Title: Homo sapiens Protein O-mannosyl-transferase 2 (POMT2)

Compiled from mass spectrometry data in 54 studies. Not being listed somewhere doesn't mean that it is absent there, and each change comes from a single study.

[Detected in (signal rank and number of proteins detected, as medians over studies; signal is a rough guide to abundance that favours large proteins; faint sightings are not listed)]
* OVCAR-3 cells: #1100 of 7300 (1 study)
* PEO1 cells: #1200 of 6300 (1 study)
* OV231 cells: #1400 of 7200 (1 study)
* D283 Med cells: #2000 of 9600 (1 study)
* OV81.2 cells: #3400 of 7200 (1 study)
* adrenal gland: #3200 of 6300 (1 study)
* valve interstitial cells: #3500 of 7600 (1 study)
* pancreatic cancer cells: #2700 of 4000 (1 study)
* IMR-90 cells: #4100 of 7500 (1 study)
* cerebral organoids: #4100 of 7300 (2 studies, 3600 to 4600)
* LNCaP cells: #4000 of 6300 (1 study)
* LGG275 astrocytoma cells: #3700 of 5300 (1 study)
* GAMG cells: #4200 of 6600 (1 study)
* proximal tubular epithelial cells: #4300 of 6400 (1 study)
* K562 cells: #4700 of 7700 (1 study)
* PSN1 cells: #5100 of 8900 (1 study)
* hepatic stellate cells: #4400 of 6400 (1 study)
* MCF7 cells: #4400 of 6400 (3 studies, 2400 to 4700)
* mesenchymal stem cells: #4600 of 6800 (1 study)
* GSC456 glioblastoma stem cells: #4700 of 7000 (1 study)
* iPSC-derived neurons: #5000 of 7600 (2 studies, 4400 to 5500)
* HEK293 cells: #4900 of 7500 (1 study)
* SH-SY5Y cells: #5500 of 9000 (2 studies, 5000 to 6000)
* induced neurons: #5100 of 8000 (2 studies, 4200 to 6100)
* Merkel cell carcinoma xenograft tumor (Homo sapiens with Mus musculus): #6000 of 11000 (1 study)
* prostate cancer cells: #5800 of 9600 (1 study)
* NCI-H660 cells: #5900 of 9500 (1 study)
* T-REx-293 cells: #5900 of 8900 (1 study)
* iPSC-derived neural cells: #5700 of 8300 (1 study)
* HT-1080 cells: #5900 of 8900 (1 study)

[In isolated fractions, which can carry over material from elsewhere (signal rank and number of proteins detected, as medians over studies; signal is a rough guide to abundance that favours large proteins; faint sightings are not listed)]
* retinal pigment epithelium, mitochondria-enriched fraction: #1100 of 4100 (1 study)

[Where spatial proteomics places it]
* endoplasmic reticulum: HEK293 cells, iNeurons

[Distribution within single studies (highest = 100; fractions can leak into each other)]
* biliary tract cancer cell lines 100, prostate cancer cell lines 53
* MCF7 cells 100, SK-BR-3 cells 73, HCC1187 cells 67, HCC70 cells 60, down to HCC1569 cells 48
* fractions of MDA-MB-231 cells: motile vesicles 100, large extracellular vesicles 73, blebbisomes 43

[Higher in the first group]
* human cerebral organoids derived from stem cells | day 25 vs day 0 of differentiation | 1.7x (n=4)
* human cerebral organoids derived from stem cells | day 70 vs day 0 of differentiation | 1.3x (n=4)
* human HEK293 cells | AOX expression in COX6B1 knockout vs COX6B1 knockout | 3x (n=3)
* human HEK293 wild-type cells | hypoxia (1% O2, 1 week) vs normoxia (21% O2) | 1.9x (n=3)
* proliferative early-passage human IMR90 lung fibroblasts | Inflachromene (5 days) vs untreated | 1.6x (n=3)
* H9 human embryonic stem cells differentiating into induced neurons by NGN2 induction | day 1 vs day 0 of neuronal differentiation | 1.4x (n=2)
* H9 human embryonic stem cells differentiating into induced neurons by NGN2 induction | day 2 vs day 0 of neuronal differentiation | 2.4x (n=2)
* H9 human embryonic stem cells differentiating into induced neurons by NGN2 induction | day 4 vs day 0 of neuronal differentiation | 3.3x (n=2)
* H9 human embryonic stem cells differentiating into induced neurons by NGN2 induction | day 6 vs day 0 of neuronal differentiation | 3.9x (n=2); this study has 3 more such comparisons
* human iPSC-derived cells carrying doxycycline-inducible NGN2, cultured feeder-free | day 7 of neuronal induction vs undifferentiated iPSCs | 2x (n=3)
* human iPSC-derived cells carrying doxycycline-inducible NGN2, cultured feeder-free | day 14 of neuronal induction vs undifferentiated iPSCs | 4.2x (n=3)
* human KOLF2.1J iPSCs differentiated into neurons in culture | day 3 of neuronal differentiation vs undifferentiated iPSCs | 2.3x (n=5)
* human KOLF2.1J iPSCs differentiated into neurons in culture | day 7 of neuronal differentiation vs undifferentiated iPSCs | 5.8x (n=5)
* human KOLF2.1J iPSCs differentiated into neurons in culture | day 10 of neuronal differentiation vs undifferentiated iPSCs | 3.2x (n=5)
* human KOLF2.1J iPSCs differentiated into neurons in culture | day 14 of neuronal differentiation vs undifferentiated iPSCs | 4.1x (n=5); this study has 2 more such comparisons
* laser-microdissected cells from formalin-fixed prostate tissue of a patient with signet ring cell carcinoma | signet ring carcinoma cells vs non-cancerous epithelial cells | 4.7x (n=3)
* human ReNcell neural stem cells differentiated into neurons | day 8 vs day 0 of neuronal induction, 2D culture | 2.4x (n=2)
* human ReNcell neural stem cells differentiated into neurons | day 18 vs day 0 of neuronal induction, 2D culture | 2.1x (n=2)
* human UM-Chor1 chordoma cells expressing Cas9 | TBXT-inhibiting DARPin D4 vs control DARPin E3_5, both with non-targeting sgRNA | 1.9x (n=3)
* human WI-38 fibroblast cells | aging vs control | 2.4x

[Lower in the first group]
* primary human brain astrocytes cultured from healthy cortical tissue | HIV-1 and SARS-CoV-2 co-infection vs mock | 1.3x (n=3)
* human HEK293T cells | ATP5PD knockout vs wild type | 2x (n=3)
* human PSN1 pancreatic cancer cells | JNJ-64619178 plus indisulam (96 h) vs DMSO | 1.8x (n=8)
* in vitro differentiated human SGBS adipocytes | 10 µM TBBPA vs DMSO (4 days) | 2.8x (n=4)
* in vitro differentiated human SGBS adipocytes | 10 µM TCBPA vs DMSO (4 days) | 2.2x (n=4)
* in vitro differentiated human SGBS adipocytes | 10 µM TBBPA vs DMSO (8 days) | 3.3x (n=4)
* in vitro differentiated human SGBS adipocytes | 10 µM TCBPA vs DMSO (8 days) | 2.3x (n=4)
* tissue-engineered human veins | reconditioning with whole blood vs decellularized | 1.3x (n=15)

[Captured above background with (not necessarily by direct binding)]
* anti-GFP BiCAP pull-downs from human HEK293T cells co-expressing V1 and V2 constructs | FAM134B BiCAP pull-down vs control vector pull-down | quantified only in FAM134B (n=3)
* anti-GFP BiCAP pull-downs from human HEK293T cells co-expressing V1 and V2 constructs | FAM134B BiCAP pull-down vs control vector pull-down, both with Torin 1 | quantified only in FAM134B Torin (n=3)
* streptavidin pull-downs of biotinylated proteins from human HEK293T cells transiently expressing APEX2 fusion proteins | GPER1-APEX2 proximity labelling vs APEX2-NES control | 4.5x (n=3)
* streptavidin pull-downs of biotinylated proteins from human HEK293T cells transiently expressing APEX2 fusion proteins | GPER1-APEX2 with estradiol vs APEX2-NES control | 4.3x (n=3)
* streptavidin pull-downs of biotinylated proteins from human HEK293 T-REx cells expressing miniTurboID-V5 | PRICKLE2 miniTurboID vs miniTurboID alone | 4.4x (n=5)
* streptavidin pull-downs of biotinylated proteins from human HEK293 T-REx cells expressing miniTurboID-V5 | PRICKLE3 miniTurboID vs miniTurboID alone | 5.4x (n=5)

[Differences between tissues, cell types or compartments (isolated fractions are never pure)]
* extracellular vesicles from human MDA-MB-231 breast cancer cells | MoVes vs small EVs | quantified only in MoVes (n=3)

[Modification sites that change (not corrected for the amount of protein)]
* S41 phosphorylation (Q9UKY4): human MCF7 breast cancer cells | long-term estrogen-deprived (LTED) vs parental, both serum-starved and unstimulated | 7.7x lower (n=3)
* S41 phosphorylation (Q9UKY4): human pluripotent stem cells differentiating into cerebral organoids | 8 days vs 0 min of differentiation | 2.8x higher (n=4)